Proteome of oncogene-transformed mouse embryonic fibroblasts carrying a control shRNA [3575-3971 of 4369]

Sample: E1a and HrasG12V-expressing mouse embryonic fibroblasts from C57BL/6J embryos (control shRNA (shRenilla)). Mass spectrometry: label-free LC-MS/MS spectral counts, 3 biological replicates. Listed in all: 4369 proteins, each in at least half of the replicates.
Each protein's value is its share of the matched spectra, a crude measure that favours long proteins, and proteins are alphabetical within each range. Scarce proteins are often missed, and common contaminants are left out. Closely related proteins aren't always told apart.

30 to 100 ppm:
{"gene": "Aamdc", "description": "Mth938 domain-containing protein"}
{"gene": "Abcc4", "description": "ATP-binding cassette sub-family C member 4"}
{"gene": "Abhd10", "description": "Palmitoyl-protein thioesterase ABHD10, mitochondrial"}
{"gene": "Abi2", "description": "Abl interactor 2"}
{"gene": "Acox3", "description": "Peroxisomal acyl-coenzyme A oxidase 3"}
{"gene": "Acsl5", "description": "Long-chain-fatty-acid--CoA ligase 5"}
{"gene": "Acsl6", "description": "Long-chain-fatty-acid--CoA ligase 6"}
{"gene": "Acss2", "description": "Acetyl-coenzyme A synthetase, cytoplasmic"}
{"gene": "Adat2", "description": "tRNA-specific adenosine deaminase 2"}
{"gene": "Adat3", "description": "Probable inactive tRNA-specific adenosine deaminase-like protein 3"}
{"gene": "Aff4", "description": "AF4/FMR2 family member 4"}
{"gene": "Afg2a", "description": "ATPase family gene 2 protein homolog A"}
{"gene": "Agfg2", "description": "Arf-GAP domain and FG repeat-containing protein 2"}
{"gene": "Agk", "description": "Acylglycerol kinase, mitochondrial"}
{"gene": "Akap13", "description": "A-kinase anchor protein 13"}
{"gene": "Akap8l", "description": "A-kinase anchor protein 8-like"}
{"gene": "Akt3", "description": "RAC-gamma serine/threonine-protein kinase"}
{"gene": "Alkbh8", "description": "tRNA (carboxymethyluridine(34)-5-O)-methyltransferase ALKBH8"}
{"gene": "Als2", "description": "Alsin"}
{"gene": "Ammecr1", "description": "Nuclear protein AMMECR1"}
{"gene": "Apbb1ip", "description": "Amyloid beta A4 precursor protein-binding family B member 1-interacting protein"}
{"gene": "Apoo", "description": "MICOS complex subunit Mic26"}
{"gene": "Appl1", "description": "DCC-interacting protein 13-alpha"}
{"gene": "Arfip2", "description": "Arfaptin-2"}
{"gene": "Arglu1", "description": "Arginine and glutamate-rich protein 1"}
{"gene": "Arhgap18", "description": "Rho GTPase-activating protein 18"}
{"gene": "Arid2", "description": "AT-rich interactive domain-containing protein 2"}
{"gene": "Arih2", "description": "E3 ubiquitin-protein ligase ARIH2"}
{"gene": "Arl6ip1", "description": "ADP-ribosylation factor-like protein 6-interacting protein 1"}
{"gene": "Arl6ip5", "description": "PRA1 family protein 3"}
{"gene": "Armh3", "description": "Armadillo-like helical domain-containing protein 3"}
{"gene": "Asap1", "description": "Arf-GAP with SH3 domain, ANK repeat and PH domain-containing protein 1"}
{"gene": "Asdurf", "description": "Asnsd1 upstream reading frame"}
{"gene": "Ate1", "description": "Arginyl-tRNA--protein transferase 1"}
{"gene": "Atf1", "description": "Cyclic AMP-dependent transcription factor ATF-1"}
{"gene": "Atl2", "description": "Atlastin-2"}
{"gene": "Atp5f1d", "description": "ATP synthase F(1) complex subunit delta, mitochondrial"}
{"gene": "Atp5f1e", "description": "ATP synthase F(1) complex subunit epsilon, mitochondrial"}
{"gene": "Atp6v1c2", "description": "V-type proton ATPase subunit C 2"}
{"gene": "Atpaf1", "description": "ATP synthase mitochondrial F1 complex assembly factor 1"}
{"gene": "Bad", "description": "Bcl2-associated agonist of cell death"}
{"gene": "Bloc1s1", "description": "Biogenesis of lysosome-related organelles complex 1 subunit 1"}
{"gene": "Bloc1s2", "description": "Biogenesis of lysosome-related organelles complex 1 subunit 2"}
{"gene": "Bsdc1", "description": "BSD domain-containing protein 1"}
{"gene": "Bud13", "description": "BUD13 homolog"}
{"gene": "Casc3", "description": "Protein CASC3"}
{"gene": "Cav1", "description": "Caveolin-1"}
{"gene": "Ccdc124", "description": "Coiled-coil domain-containing protein 124"}
{"gene": "Ccdc97", "description": "Coiled-coil domain-containing protein 97"}
{"gene": "Ccm2", "description": "Cerebral cavernous malformations protein 2 homolog"}
{"gene": "Ccz1", "description": "Vacuolar fusion protein CCZ1 homolog"}
{"gene": "Cd2bp2", "description": "CD2 antigen cytoplasmic tail-binding protein 2"}
{"gene": "Cd81", "description": "CD81 antigen"}
{"gene": "Cdc26", "description": "Anaphase-promoting complex subunit CDC26"}
{"gene": "Cdk17", "description": "Cyclin-dependent kinase 17"}
{"gene": "Cenpk", "description": "Centromere protein K"}
{"gene": "Cetn3", "description": "Centrin-3"}
{"gene": "Chchd7", "description": "Coiled-coil-helix-coiled-coil-helix domain-containing protein 7"}
{"gene": "Chmp2b", "description": "Charged multivesicular body protein 2b"}
{"gene": "Chmp7", "description": "Charged multivesicular body protein 7"}
{"gene": "Chp1", "description": "Calcineurin B homologous protein 1"}
{"gene": "Ckap2", "description": "Cytoskeleton-associated protein 2"}
{"gene": "Clasrp", "description": "CLK4-associating serine/arginine rich protein"}
{"gene": "Clcn7", "description": "H(+)/Cl(-) exchange transporter 7"}
{"gene": "Clspn", "description": "Claspin"}
{"gene": "Clu", "description": "Clusterin"}
{"gene": "Cnot4", "description": "CCR4-NOT transcription complex subunit 4"}
{"gene": "Cnot7", "description": "CCR4-NOT transcription complex subunit 7"}
{"gene": "Coa3", "description": "Cytochrome c oxidase assembly factor 3 homolog, mitochondrial"}
{"gene": "Cog6", "description": "Conserved oligomeric Golgi complex subunit 6"}
{"gene": "Cog7", "description": "Conserved oligomeric Golgi complex subunit 7"}
{"gene": "Cog8", "description": "Conserved oligomeric Golgi complex subunit 8"}
{"gene": "Cops7b", "description": "COP9 signalosome complex subunit 7b"}
{"gene": "Cox6c", "description": "Cytochrome c oxidase subunit 6C"}
{"gene": "Cp", "description": "Ceruloplasmin"}
{"gene": "Cpsf4", "description": "Cleavage and polyadenylation specificity factor subunit 4"}
{"gene": "Creb1", "description": "Cyclic AMP-responsive element-binding protein 1"}
{"gene": "Csnk1g3", "description": "Casein kinase I isoform gamma-3"}
{"gene": "Ctcf", "description": "Transcriptional repressor CTCF"}
{"gene": "Ctu1", "description": "Cytoplasmic tRNA 2-thiolation protein 1"}
{"gene": "Cwc25", "description": "Pre-mRNA-splicing factor CWC25 homolog"}
{"gene": "Dag1", "description": "Dystroglycan 1"}
{"gene": "Dbt", "description": "Lipoamide acyltransferase component of branched-chain alpha-keto acid dehydrogenase complex, mitochondrial"}
{"gene": "Decr2", "description": "Peroxisomal 2,4-dienoyl-CoA reductase [(3E)-enoyl-CoA-producing]"}
{"gene": "Dhrs7", "description": "Dehydrogenase/reductase SDR family member 7"}
{"gene": "Diaph3", "description": "Protein diaphanous homolog 3"}
{"gene": "Dnajb12", "description": "DnaJ homolog subfamily B member 12"}
{"gene": "Dnajc21", "description": "DnaJ homolog subfamily C member 21"}
{"gene": "Dph5", "description": "Diphthine methyl ester synthase"}
{"gene": "Dsg2", "description": "Desmoglein-2"}
{"gene": "Dym", "description": "Dymeclin"}
{"gene": "Echdc2", "description": "Enoyl-CoA hydratase domain-containing protein 2, mitochondrial"}
{"gene": "Egfr", "description": "Epidermal growth factor receptor"}
{"gene": "Enpp4", "description": "Bis(5'-adenosyl)-triphosphatase enpp4"}
{"gene": "Epb41", "description": "Protein 4.1"}
{"gene": "Epm2aip1", "description": "EPM2A-interacting protein 1"}
{"gene": "Epn1", "description": "Epsin-1"}
{"gene": "Ercc4", "description": "DNA repair endonuclease XPF"}
{"gene": "Etfdh", "description": "Electron transfer flavoprotein-ubiquinone oxidoreductase, mitochondrial"}
{"gene": "Etv6", "description": "Transcription factor ETV6"}
{"gene": "Exoc1", "description": "Exocyst complex component 1"}
{"gene": "Exoc6", "description": "Exocyst complex component 6"}
{"gene": "Eya3", "description": "Protein phosphatase EYA3"}
{"gene": "Fads1", "description": "Acyl-CoA (8-3)-desaturase"}
{"gene": "Fam162a", "description": "Protein FAM162A"}
{"gene": "Fam3c", "description": "Protein FAM3C"}
{"gene": "Fam98a", "description": "Protein FAM98A"}
{"gene": "Fat4", "description": "Protocadherin Fat 4"}
{"gene": "Fbxl15", "description": "F-box/LRR-repeat protein 15"}
{"gene": "Fbxo2", "description": "F-box only protein 2"}
{"gene": "Fbxo30", "description": "F-box only protein 30"}
{"gene": "Fn3krp", "description": "Ketosamine-3-kinase"}
{"gene": "Fnbp1l", "description": "Formin-binding protein 1-like"}
{"gene": "Fntb", "description": "Protein farnesyltransferase subunit beta"}
{"gene": "Frmd4a", "description": "FERM domain-containing protein 4A"}
{"gene": "Frmd8", "description": "FERM domain-containing protein 8"}
{"gene": "Fsip2", "description": "Fibrous sheath-interacting protein 2"}
{"gene": "Fyttd1", "description": "UAP56-interacting factor"}
{"gene": "Gabpb1", "description": "GA-binding protein subunit beta-1"}
{"gene": "gag-pol", "description": "Putative gag-pol protein"}
{"gene": "Gale", "description": "UDP-glucose 4-epimerase"}
{"gene": "Gbp7", "description": "Guanylate-binding protein 7"}
{"gene": "Gca", "description": "Grancalcin"}
{"gene": "Gcc1", "description": "GRIP and coiled-coil domain-containing protein 1"}
{"gene": "Gid4", "description": "Glucose-induced degradation protein 4 homolog"}
{"gene": "Gins2", "description": "DNA replication complex GINS protein PSF2"}
{"gene": "Glipr2", "description": "Golgi-associated plant pathogenesis-related protein 1"}
{"gene": "Glmp", "description": "Glycosylated lysosomal membrane protein"}
{"gene": "Gm2a", "description": "Ganglioside GM2 activator"}
{"gene": "Gm6525", "description": "Predicted pseudogene 6525"}
{"gene": "Gopc", "description": "Golgi-associated PDZ and coiled-coil motif-containing protein"}
{"gene": "Gpatch4", "description": "G patch domain-containing protein 4"}
{"gene": "Gpn1", "description": "GPN-loop GTPase 1"}
{"gene": "Gpx1", "description": "Glutathione peroxidase 1"}
{"gene": "Grcc10", "description": "Protein C10"}
{"gene": "Gsdmd", "description": "Gasdermin-D"}
{"gene": "Gsta4", "description": "Glutathione S-transferase A4"}
{"gene": "Gxylt1", "description": "Glucoside xylosyltransferase 1"}
{"gene": "H3c1", "description": "Histone H3.1"}
{"gene": "Haus2", "description": "HAUS augmin-like complex subunit 2"}
{"gene": "Haus7", "description": "HAUS augmin-like complex subunit 7"}
{"gene": "Hebp2", "description": "Heme-binding protein 2"}
{"gene": "Hectd3", "description": "E3 ubiquitin-protein ligase HECTD3"}
{"gene": "Herc1", "description": "HECT-type E3 ubiquitin transferase"}
{"gene": "Hgsnat", "description": "Heparan-alpha-glucosaminide N-acetyltransferase"}
{"gene": "Hikeshi", "description": "Protein Hikeshi"}
{"gene": "Hmgn1", "description": "Non-histone chromosomal protein HMG-14"}
{"gene": "Hs2st1", "description": "Heparan sulfate 2-O-sulfotransferase 1"}
{"gene": "Ikbip", "description": "Inhibitor of nuclear factor kappa-B kinase-interacting protein"}
{"gene": "Imp3", "description": "U3 small nucleolar ribonucleoprotein protein IMP3"}
{"gene": "Imp4", "description": "U3 small nucleolar ribonucleoprotein protein IMP4"}
{"gene": "Inip", "description": "SOSS complex subunit C"}
{"gene": "Inpp5b", "description": "Type II inositol 1,4,5-trisphosphate 5-phosphatase"}
{"gene": "Ints15", "description": "Integrator complex subunit 15"}
{"gene": "Ints8", "description": "Integrator complex subunit 8"}
{"gene": "Ints9", "description": "Integrator complex subunit 9"}
{"gene": "Ipo13", "description": "Importin-13"}
{"gene": "Iqsec1", "description": "IQ motif and SEC7 domain-containing protein 1"}
{"gene": "Irak4", "description": "Interleukin-1 receptor-associated kinase 4"}
{"gene": "Irgq", "description": "Immunity-related GTPase family Q protein"}
{"gene": "Itprid2", "description": "Protein ITPRID2"}
{"gene": "Jun", "description": "Transcription factor Jun"}
{"gene": "Katna1", "description": "Katanin p60 ATPase-containing subunit A1"}
{"gene": "Kct2", "description": "Keratinocyte-associated transmembrane protein 2"}
{"gene": "Kctd10", "description": "BTB/POZ domain-containing adapter for CUL3-mediated RhoA degradation protein 3"}
{"gene": "Kctd5", "description": "BTB/POZ domain-containing protein KCTD5"}
{"gene": "Kgd4", "description": "Alpha-ketoglutarate dehydrogenase component 4"}
{"gene": "Kifap3", "description": "Kinesin-associated protein 3"}
{"gene": "Klc4", "description": "Kinesin light chain 4"}
{"gene": "Klkb1", "description": "Plasma kallikrein"}
{"gene": "Kpna1", "description": "Importin subunit alpha-5"}
{"gene": "Lage3", "description": "EKC/KEOPS complex subunit Lage3"}
{"gene": "Lgalsl", "description": "Galectin-related protein"}
{"gene": "Limk2", "description": "LIM domain kinase 2"}
{"gene": "Llgl1", "description": "Lethal(2) giant larvae protein homolog 1"}
{"gene": "Lman2l", "description": "VIP36-like protein"}
{"gene": "LOC72520", "description": "LOC72520 protein"}
{"gene": "Lpgat1", "description": "Acyl-CoA:lysophosphatidylglycerol acyltransferase 1"}
{"gene": "Lsm14b", "description": "Protein LSM14 homolog B"}
{"gene": "Macir", "description": "Macrophage immunometabolism regulator"}
{"gene": "Map4k4", "description": "Mitogen-activated protein kinase kinase kinase kinase 4"}
{"gene": "Mapre2", "description": "Microtubule-associated protein RP/EB family member 2"}
{"gene": "Mcrip1", "description": "Mapk-regulated corepressor-interacting protein 1"}
{"gene": "Mdk", "description": "Midkine"}
{"gene": "Mdm2", "description": "E3 ubiquitin-protein ligase Mdm2"}
{"gene": "Med9", "description": "Mediator of RNA polymerase II transcription subunit 9"}
{"gene": "Mef2d", "description": "Myocyte-specific enhancer factor 2D"}
{"gene": "Meis2", "description": "Homeobox protein Meis2"}
{"gene": "Mettl26", "description": "Methyltransferase-like 26"}
{"gene": "Mgat1", "description": "Alpha-1,3-mannosyl-glycoprotein 2-beta-N-acetylglucosaminyltransferase"}
{"gene": "Mgmt", "description": "Methylated-DNA--protein-cysteine methyltransferase"}
{"gene": "Micall2", "description": "MICAL-like protein 2"}
{"gene": "Mien1", "description": "Migration and invasion enhancer 1"}
{"gene": "Minpp1", "description": "Multiple inositol polyphosphate phosphatase 1"}
{"gene": "Mitd1", "description": "MIT domain-containing protein 1"}
{"gene": "Mlf2", "description": "Myeloid leukemia factor 2"}
{"gene": "Mllt11", "description": "Protein AF1q"}
{"gene": "Mlst8", "description": "Target of rapamycin complex subunit LST8"}
{"gene": "Mogs", "description": "Mannosyl-oligosaccharide glucosidase"}
{"gene": "Morf4l1", "description": "Mortality factor 4-like protein 1"}
{"gene": "Mphosph6", "description": "M-phase phosphoprotein 6"}
{"gene": "Mrpl15", "description": "Large ribosomal subunit protein uL15m"}
{"gene": "Mrpl19", "description": "Large ribosomal subunit protein bL19m"}
{"gene": "Mrpl27", "description": "Large ribosomal subunit protein bL27m"}
{"gene": "Mrpl39", "description": "Large ribosomal subunit protein mL39"}
{"gene": "Mrpl47", "description": "Large ribosomal subunit protein uL29m"}
{"gene": "Mrpl49", "description": "Large ribosomal subunit protein mL49"}
{"gene": "Mrpl54", "description": "Large ribosomal subunit protein mL54"}
{"gene": "Mrps10", "description": "Small ribosomal subunit protein uS10m"}
{"gene": "Mrps28", "description": "Small ribosomal subunit protein bS1m"}
{"gene": "Mrps31", "description": "Small ribosomal subunit protein mS31"}
{"gene": "Mrps35", "description": "Small ribosomal subunit protein mS35"}
{"gene": "Mrps6", "description": "Small ribosomal subunit protein bS6m"}
{"gene": "Msmo1", "description": "Methylsterol monooxygenase 1"}
{"gene": "Msrb3", "description": "Methionine-R-sulfoxide reductase B3, mitochondrial"}
{"gene": "Myadm", "description": "Myeloid-associated differentiation marker"}
{"gene": "Mycbp2", "description": "E3 ubiquitin-protein ligase MYCBP2"}
{"gene": "Naa38", "description": "N-alpha-acetyltransferase 38, NatC auxiliary subunit"}
{"gene": "Nagk", "description": "N-acetyl-D-glucosamine kinase"}
{"gene": "Nbr1", "description": "Next to BRCA1 gene 1 protein"}
{"gene": "Ndc80", "description": "Kinetochore protein NDC80 homolog"}
{"gene": "Ndn", "description": "Necdin"}
{"gene": "Ndufa2", "description": "NADH dehydrogenase [ubiquinone] 1 alpha subcomplex subunit 2"}
{"gene": "Ndufb5", "description": "NADH dehydrogenase [ubiquinone] 1 beta subcomplex subunit 5, mitochondrial"}
{"gene": "Ndufb8", "description": "NADH dehydrogenase [ubiquinone] 1 beta subcomplex subunit 8, mitochondrial"}
{"gene": "Nectin2", "description": "Nectin-2"}
{"gene": "Nelfb", "description": "Negative elongation factor B"}
{"gene": "Nf2", "description": "Merlin"}
{"gene": "Ngdn", "description": "Neuroguidin"}
{"gene": "Nme7", "description": "Nucleoside diphosphate kinase homolog 7"}
{"gene": "Nol7", "description": "U3 small nucleolar RNA-associated protein NOL7"}
{"gene": "Nt5dc3", "description": "5'-nucleotidase domain-containing protein 3"}
{"gene": "Nudt12", "description": "NAD-capped RNA hydrolase NUDT12"}
{"gene": "Nudt14", "description": "Uridine diphosphate glucose pyrophosphatase NUDT14"}
{"gene": "Nudt19", "description": "Acyl-coenzyme A diphosphatase NUDT19"}
{"gene": "Nudt3", "description": "Diphosphoinositol polyphosphate phosphohydrolase 1"}
{"gene": "Ocrl", "description": "Inositol polyphosphate 5-phosphatase OCRL"}
{"gene": "Orc2", "description": "Origin recognition complex subunit 2"}
{"gene": "Orc4", "description": "Origin recognition complex subunit 4"}
{"gene": "Otulin", "description": "Ubiquitin thioesterase otulin"}
{"gene": "Oxa1l", "description": "Mitochondrial inner membrane protein OXA1L"}
{"gene": "Pak4", "description": "Serine/threonine-protein kinase PAK 4"}
{"gene": "Pank3", "description": "Pantothenate kinase 3"}
{"gene": "Parp12", "description": "Protein mono-ADP-ribosyltransferase PARP12"}
{"gene": "Pctp", "description": "Phosphatidylcholine transfer protein"}
{"gene": "Pdcd2", "description": "Programmed cell death protein 2"}
{"gene": "Pdrg1", "description": "p53 and DNA damage-regulated protein 1"}
{"gene": "Pdzd11", "description": "PDZ domain-containing protein 11"}
{"gene": "Pgs1", "description": "CDP-diacylglycerol--glycerol-3-phosphate 3-phosphatidyltransferase, mitochondrial"}
{"gene": "Phf10", "description": "PHD finger protein 10"}
{"gene": "Pi4k2a", "description": "Phosphatidylinositol 4-kinase type 2-alpha"}
{"gene": "Pi4kb", "description": "Phosphatidylinositol 4-kinase beta"}
{"gene": "Pik3cb", "description": "Phosphatidylinositol 4,5-bisphosphate 3-kinase catalytic subunit beta isoform"}
{"gene": "Pkp2", "description": "Plakophilin-2"}
{"gene": "Plaur", "description": "Urokinase plasminogen activator surface receptor"}
{"gene": "Plcl1", "description": "Inactive phospholipase C-like protein 1"}
{"gene": "Plin2", "description": "Perilipin-2"}
{"gene": "Pofut1", "description": "GDP-fucose protein O-fucosyltransferase 1"}
{"gene": "Pole", "description": "DNA polymerase epsilon catalytic subunit A"}
{"gene": "Polr2j", "description": "DNA-directed RNA polymerase II subunit RPB11"}
{"gene": "Pon2", "description": "Serum paraoxonase/arylesterase 2"}
{"gene": "Pphln1", "description": "Periphilin-1"}
{"gene": "Ppp2ca", "description": "Serine/threonine-protein phosphatase 2A catalytic subunit alpha isoform"}
{"gene": "Ppp2r5e", "description": "Serine/threonine-protein phosphatase 2A 56 kDa regulatory subunit epsilon isoform"}
{"gene": "Ppt2", "description": "Lysosomal thioesterase PPT2"}
{"gene": "Prcc", "description": "Papillary Renal Cell carcinoma (Translocation-associated)"}
{"gene": "Prkca", "description": "Protein kinase C alpha type"}
{"gene": "Prkd2", "description": "Serine/threonine-protein kinase D2"}
{"gene": "Prmt9", "description": "Protein arginine N-methyltransferase 9"}
{"gene": "Psmc3ip", "description": "Homologous-pairing protein 2 homolog"}
{"gene": "Psmg3", "description": "Proteasome assembly chaperone 3"}
{"gene": "Psrc1", "description": "Proline/serine-rich coiled-coil protein 1"}
{"gene": "Ptges2", "description": "Prostaglandin E synthase 2"}
{"gene": "Ptk2b", "description": "Protein-tyrosine kinase 2-beta"}
{"gene": "Ptpn9", "description": "Tyrosine-protein phosphatase non-receptor type 9"}
{"gene": "Pts", "description": "6-pyruvoyl tetrahydrobiopterin synthase"}
{"gene": "Pttg1ip", "description": "Pituitary tumor-transforming gene 1 protein-interacting protein"}
{"gene": "Q5EBG8", "description": "Uncharacterized protein C1orf50 homolog"}
{"gene": "Q8BGC1", "description": "UPF0489 protein C5orf22 homolog"}
{"gene": "Q8C306", "description": "Ig-like domain-containing protein"}
{"gene": "Q8R3Y5", "description": "Uncharacterized protein C19orf47 homolog"}
{"gene": "Q9CWU4", "description": "UPF0690 protein C1orf52 homolog"}
{"gene": "Qrich1", "description": "Transcriptional regulator QRICH1"}
{"gene": "R3hdm1", "description": "R3H domain containing 1"}
{"gene": "Rab22a", "description": "Ras-related protein Rab-22A"}
{"gene": "Rab34", "description": "Ras-related protein Rab-34"}
{"gene": "Rab35", "description": "Ras-related protein Rab-35"}
{"gene": "Rab8a", "description": "Ras-related protein Rab-8A"}
{"gene": "Rabl6", "description": "Rab-like protein 6"}
{"gene": "Rad51", "description": "DNA repair protein RAD51 homolog 1"}
{"gene": "Raf1", "description": "RAF proto-oncogene serine/threonine-protein kinase"}
{"gene": "Rbm12b1", "description": "RNA-binding protein 12B-A"}
{"gene": "Rbmx", "description": "RNA-binding motif protein, X chromosome"}
{"gene": "Rbsn", "description": "Rabenosyn-5"}
{"gene": "Rchy1", "description": "RING finger and CHY zinc finger domain-containing protein 1"}
{"gene": "Rgs10", "description": "Regulator of G-protein signaling 10"}
{"gene": "Riok2", "description": "Serine/threonine-protein kinase RIO2"}
{"gene": "Rmnd5a", "description": "E3 ubiquitin-protein ligase RMND5A"}
{"gene": "Rnf149", "description": "E3 ubiquitin-protein ligase RNF149"}
{"gene": "Rock1", "description": "Rho-associated protein kinase 1"}
{"gene": "Rpf1", "description": "Ribosome production factor 1"}
{"gene": "Rpusd2", "description": "Pseudouridylate synthase RPUSD2"}
{"gene": "Rrn3", "description": "RNA polymerase I-specific transcription initiation factor RRN3"}
{"gene": "Rrp15", "description": "RRP15-like protein"}
{"gene": "Rsf1", "description": "Remodeling and spacing factor 1"}
{"gene": "S100a10", "description": "Protein S100-A10"}
{"gene": "Sacs", "description": "Sacsin"}
{"gene": "Sass6", "description": "Spindle assembly abnormal protein 6 homolog"}
{"gene": "Scaf1", "description": "Splicing factor, arginine/serine-rich 19"}
{"gene": "Scaf4", "description": "SR-related and CTD-associated factor 4"}
{"gene": "Scfd2", "description": "Sec1 family domain-containing protein 2"}
{"gene": "Scrn3", "description": "Secernin-3"}
{"gene": "Sdad1", "description": "Protein SDA1 homolog"}
{"gene": "Septin5", "description": "Septin-5"}
{"gene": "Serhl", "description": "Serine hydrolase-like protein"}
{"gene": "Setd6", "description": "N-lysine methyltransferase SETD6"}
{"gene": "Setd7", "description": "Histone-lysine N-methyltransferase SETD7"}
{"gene": "Setdb1", "description": "Histone-lysine N-methyltransferase SETDB1"}
{"gene": "Sgtb", "description": "Small glutamine-rich tetratricopeptide repeat-containing protein beta"}
{"gene": "Sipa1", "description": "Signal-induced proliferation-associated protein 1"}
{"gene": "Slain2", "description": "SLAIN motif-containing protein 2"}
{"gene": "Slc1a5", "description": "Neutral amino acid transporter B(0)"}
{"gene": "Slc27a4", "description": "Long-chain fatty acid transport protein 4"}
{"gene": "Smad4", "description": "Mothers against decapentaplegic homolog 4"}
{"gene": "Smarcd1", "description": "SWI/SNF-related matrix-associated actin-dependent regulator of chromatin subfamily D member 1"}
{"gene": "Smc6", "description": "Structural maintenance of chromosomes protein 6"}
{"gene": "Smg7", "description": "Nonsense-mediated mRNA decay factor SMG7"}
{"gene": "Snapin", "description": "SNARE-associated protein Snapin"}
{"gene": "Snip1", "description": "Smad nuclear-interacting protein 1"}
{"gene": "Snrpg", "description": "Small nuclear ribonucleoprotein G"}
{"gene": "Spryd4", "description": "SPRY domain-containing protein 4"}
{"gene": "Srxn1", "description": "Sulfiredoxin-1"}
{"gene": "Sting1", "description": "Stimulator of interferon genes protein"}
{"gene": "Sumf2", "description": "Inactive C-alpha-formylglycine-generating enzyme 2"}
{"gene": "Swi5", "description": "DNA repair protein SWI5 homolog"}
{"gene": "Tab1", "description": "TGF-beta-activated kinase 1 and MAP3K7-binding protein 1"}
{"gene": "Tacc1", "description": "Transforming acidic coiled-coil-containing protein 1"}
{"gene": "Tacc2", "description": "Transforming acidic coiled-coil-containing protein 2"}
{"gene": "Taco1", "description": "Translational activator of cytochrome c oxidase 1"}
{"gene": "Tanc1", "description": "Protein TANC1"}
{"gene": "Tbc1d13", "description": "TBC1 domain family member 13"}
{"gene": "Tbc1d5", "description": "TBC1 domain family member 5"}
{"gene": "Tcf12", "description": "Transcription factor 12"}
{"gene": "Tdp2", "description": "Tyrosyl-DNA phosphodiesterase 2"}
{"gene": "Tead1", "description": "Transcriptional enhancer factor TEF-1"}
{"gene": "Tfam", "description": "Transcription factor A, mitochondrial"}
{"gene": "Tfdp1", "description": "Transcription factor Dp-1"}
{"gene": "Tgoln1", "description": "Trans-Golgi network integral membrane protein 1"}
{"gene": "Tgs1", "description": "Trimethylguanosine synthase"}
{"gene": "Tipin", "description": "TIMELESS-interacting protein"}
{"gene": "Tm9sf1", "description": "Transmembrane 9 superfamily member 1"}
{"gene": "Tmco1", "description": "Calcium load-activated calcium channel"}
{"gene": "Tmem11", "description": "Transmembrane protein 11, mitochondrial"}
{"gene": "Tmem63b", "description": "Mechanosensitive cation channel TMEM63B"}
{"gene": "Tmem87a", "description": "Transmembrane protein 87A"}
{"gene": "Tmx4", "description": "Thioredoxin-related transmembrane protein 4"}
{"gene": "Tnfaip8", "description": "Tumor necrosis factor alpha-induced protein 8"}
{"gene": "Tnrc6b", "description": "Trinucleotide repeat-containing gene 6B protein"}
{"gene": "Tomm40", "description": "Mitochondrial import receptor subunit TOM40 homolog"}
{"gene": "Tomm5", "description": "Mitochondrial import receptor subunit TOM5 homolog"}
{"gene": "Tor1a", "description": "Torsin-1A"}
{"gene": "Tp53rkb", "description": "EKC/KEOPS complex subunit Tp53rkb"}
{"gene": "Tpd52l1", "description": "Tumor protein D53"}
{"gene": "Trappc1", "description": "Trafficking protein particle complex subunit 1"}
{"gene": "Trappc4", "description": "Trafficking protein particle complex subunit 4"}
{"gene": "Trim26", "description": "Tripartite motif-containing protein 26"}
{"gene": "Trmt11", "description": "tRNA (guanine(10)-N(2))-methyltransferase TRMT11"}
{"gene": "Tspan31", "description": "Tetraspanin-31"}
{"gene": "Ttc33", "description": "Tetratricopeptide repeat protein 33"}
{"gene": "Ttf2", "description": "Transcription termination factor 2"}
{"gene": "Ttk", "description": "Dual specificity protein kinase TTK"}
{"gene": "Tubgcp4", "description": "Gamma-tubulin complex component 4"}
{"gene": "Tulp3", "description": "Tubby-related protein 3"}
{"gene": "Tut1", "description": "Speckle targeted PIP5K1A-regulated poly(A) polymerase"}
{"gene": "Tut7", "description": "Terminal uridylyltransferase 7"}
{"gene": "Txnl4a", "description": "Thioredoxin-like protein 4A"}
{"gene": "Tyw5", "description": "tRNA wybutosine-synthesizing protein 5"}
{"gene": "Ube2t", "description": "Ubiquitin-conjugating enzyme E2 T"}
{"gene": "Ubl5", "description": "Ubiquitin-like protein 5"}
{"gene": "Ubr3", "description": "E3 ubiquitin-protein ligase UBR3"}
{"gene": "Uck1", "description": "Uridine-cytidine kinase 1"}
{"gene": "Urgcp", "description": "Up-regulator of cell proliferation"}
{"gene": "Uxs1", "description": "UDP-glucuronic acid decarboxylase 1"}
{"gene": "Vapb", "description": "Vesicle-associated membrane protein-associated protein B"}
{"gene": "Vipas39", "description": "Spermatogenesis-defective protein 39 homolog"}
{"gene": "Vma12", "description": "Vacuolar ATPase assembly protein VMA12"}
{"gene": "Vps37c", "description": "Vacuolar protein sorting-associated protein 37C"}
{"gene": "Wdr35", "description": "WD repeat-containing protein 35"}
{"gene": "Wdr73", "description": "Integrator complex assembly factor WDR73"}
{"gene": "Wdr81", "description": "WD repeat-containing protein 81"}
{"gene": "Wiz", "description": "Protein Wiz"}
{"gene": "Ypel5", "description": "Protein yippee-like 5"}
{"gene": "Ythdc2", "description": "3'-5' RNA helicase YTHDC2"}
{"gene": "Ythdf1", "description": "YTH domain-containing family protein 1"}
{"gene": "Zcrb1", "description": "Zinc finger CCHC-type and RNA-binding motif-containing protein 1"}
{"gene": "Zgpat", "description": "Zinc finger CCCH-type with G patch domain-containing protein"}
{"gene": "Zmat2", "description": "Zinc finger matrin-type protein 2"}